SF3B2 Splicing factor 3b subunit 2 in Oryctolagus cuniculus

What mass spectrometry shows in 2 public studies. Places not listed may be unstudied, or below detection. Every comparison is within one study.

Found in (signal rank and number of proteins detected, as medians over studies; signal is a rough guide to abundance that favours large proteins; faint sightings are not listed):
- heart left ventricle | rank 730 of 4300 (1 study)
- liver | rank 590 of 1100 (1 study)
- liver (Oryctolagus cuniculus with Rabbit haemorrhagic disease virus) | rank 610 of 1200 (1 study)